== rbsK Ribokinase in Pseudomonas aeruginosa ==

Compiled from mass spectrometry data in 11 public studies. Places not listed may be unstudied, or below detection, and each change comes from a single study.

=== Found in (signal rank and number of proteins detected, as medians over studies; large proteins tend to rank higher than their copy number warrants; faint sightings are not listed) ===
- cultured cells	rank 1200 of 3800 (7 studies, 550 to 1900)
- cultured cells (Pseudomonas aeruginosa with Pseudomonas phage phiKZ)	rank 1100 of 3000 (2 studies, 430 to 1700)
- cultured cells (Pseudomonas aeruginosa with Pseudomonas phage WCHPA-P1)	rank 2100 of 3400 (1 study)

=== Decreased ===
- Pseudomonas aeruginosa clinical isolate LESB58 grown in cation-adjusted Mueller-Hinton broth; carbenicillin (4 h) vs untreated 4 h control: 4.1x (n=4)
- Pseudomonas aeruginosa UCBPP-PA14 cells in MOPS minimal medium; nutrient-replete growth vs 48 h nitrogen starvation: 2.3x (n=4)